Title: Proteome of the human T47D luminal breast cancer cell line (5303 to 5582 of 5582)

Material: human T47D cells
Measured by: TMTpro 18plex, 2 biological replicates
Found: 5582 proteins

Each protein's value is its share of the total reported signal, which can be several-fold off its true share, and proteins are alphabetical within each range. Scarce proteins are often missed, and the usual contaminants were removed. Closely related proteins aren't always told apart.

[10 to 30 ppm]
ABHD13; ADISSP; AGPAT5; ANK2; ANKLE2; ANKRD27; ANTXR2; APOBEC3C; ARL2BP; ASF1A; ATP10D; ATP11A; ATP2B3; ATXN7L3B; BIN3; BPGM; BRDT; BRI3BP; C14orf119; C8orf33; CAMK2B; CASP4; CBX2; CD320; CDK11A; CDS2; CENPS; CEP164.
CEP57; CHAC2; CLCA2; CLK3; COL8A1; CPNE2; CSNK1D; CTAGE1; CTSZ; CYP1A1; DCP2; DMD; DNAJB4; DNMT3B; DOCK6; DOHH; DVL1; ELL; EMD; EPHB4; ERO1B; ETS1; EXPH5; F3; FANCG; FAT3; FBXL2; FBXO6.
FBXW11; FBXW2; FHIP1B; FRG1; FRK; FRMD6; GMEB2; GOLT1B; GPBP1L1; GPX4; GSDMD; GUF1; HDGFL3; HGD; HLA-C; HMGN3; HNMT; HPSE; HSPA2; IFRD2; IMPA2; IQSEC1; ITPRIP; IVNS1ABP; JADE2; KAT8; KATNA1; KATNB1.
KCNN4; KHDRBS3; KLC3; KTI12; LPIN2; LRRC8C; LSM1; MAF1; MAFF; MAGEC2; MAP1LC3B; MAP3K11; MAP4K5; MAPK12; MAPK8IP3; MAPRE2; MFSD6; MIEN1; MPP2; MRPS10; MRPS12; MSANTD2; MSI1; MT-CYB; MTA3; MYL9; NAV2; NEXN.
NFIB; NOP16; NR2C2AP; NRAS; NUDT9; NUMBL; OGDHL; OSBPL11; OSBPL6; PACS2; PCBD1; PDE4D; PDK1; PIP4P1; PKIA; PLD2; PLGRKT; PLK1; POLE4; PPP2CB; PPP2R2D; PPP3CC; PRKCZ; PRPF38B; PRPF39; RAB12; RAB27A; RAB2B.
RAB43; RABEPK; RAI1; RAP1GAP; RBM8A; RNF2; RPL36AL; RPS6KB2; RPUSD2; RRAS; RTTN; RWDD1; SAMD9L; SCAF8; SCAMP1; SCAMP2; SCAPER; SENP3; SH3BGRL3; SH3BP5L; SHKBP1; SLC29A1; SLC35F6; SLC44A1; SMPDL3B; SNRPB2; SORBS3; SOWAHC.
SPRY4; SSH1; STARD3; STIM2; STK36; STK4; STRN4; STXBP5; TAMM41; TBC1D30; TBC1D8B; TEAD3; TFAP2D; TIMM21; TLE1; TMEM132A; TMEM208; TMSB10; TONSL; TRIM4; TRMT61A; TSEN15; TSPYL5; TTC3; TTC7A; TTN; TUBA1A; UBAP1.
UBE2D3; UBE2E2; UBE2V1; USP11; VAMP2; ZFAND1; ZFP36L2; ZHX3; ZMIZ1; ZMIZ2; ZNF281; ZNF346; ZNF507; ZNF511; ZNF532.

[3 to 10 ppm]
ADSS1; AKR1C1; ALDH1L1; ATF2; ATP6V0A4; C12orf57; CCDC9B; CDKL1; CENPV; CENPX; CEP41.
CHD9; CNOT6L; CTAGE8; DNMT3A; DPYSL3; DYSF; ELMO1; FBLL1; FOSL2; GLS2; GNA12.
GNAI3; GNB4; H3-4; HAUS8; HERPUD1; HOMER1; IFIT3; IRX2; KATNAL1; KIF13A; KLC4.
KLF5; LARP1B; MAGEB2; MINK1; MMP24OS; NCK2; NDEL1; NUMB; OSBP2; PGK2; PIK3CD.
PPFIA3; PRKAR1B; RAB11FIP5; RAB3D; RAPGEF2; RASA2; RBMS1; RING1; RPL36A; RSBN1; RTN1.
SKA3; SLC12A6; SNRPD1; STX10; TOP1MT; TSC22D1; TSC22D2; TUBB1; UBE2D2; VAMP3; YY2.
ZNF330.

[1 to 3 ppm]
RAB11A; TUBB8.